**VIT_19s0014g02890 Thioredoxin domain-containing protein, Vitis vinifera**

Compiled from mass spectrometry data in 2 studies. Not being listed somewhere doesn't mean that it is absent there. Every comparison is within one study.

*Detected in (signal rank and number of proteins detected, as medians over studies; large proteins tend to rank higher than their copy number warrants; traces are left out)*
- leaf [no. 220 of 2900 (1 study)]
- young leaf [no. 200 of 2400 (1 study)]
- young leaf (Vitis vinifera with Grapevine red blotch virus) [no. 200 of 2400 (1 study)]
- leaf (Vitis vinifera with Grapevine red blotch virus) [no. 260 of 3000 (1 study)]
- leaf petiole (Vitis vinifera with Grapevine red blotch virus) [no. 620 of 4000 (1 study)]
- leaf petiole [no. 630 of 3900 (1 study)]
- berry mesocarp [no. 470 of 1400 (1 study)]

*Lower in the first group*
- veraison vs pre-veraison — berry mesocarp of Niagara Rosada grapevine — 1.7-fold (n=3)
- post-veraison vs pre-veraison — berry mesocarp of Niagara Rosada grapevine — 2.4-fold (n=3)